HECTD3, HECT domain E3 ubiquitin protein ligase 3, Chlorocebus sabaeus

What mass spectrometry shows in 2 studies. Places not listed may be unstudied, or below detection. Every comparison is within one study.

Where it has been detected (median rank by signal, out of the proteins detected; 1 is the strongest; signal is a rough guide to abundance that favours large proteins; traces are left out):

* COS-7 cells [rank 3800 of 7900 (1 study)]
* Vero E6 cells (Chlorocebus sabaeus with Severe acute respiratory syndrome coronavirus 2) [rank 3800 of 6100 (1 study)]
* Vero E6 cells [rank 4000 of 6100 (1 study)]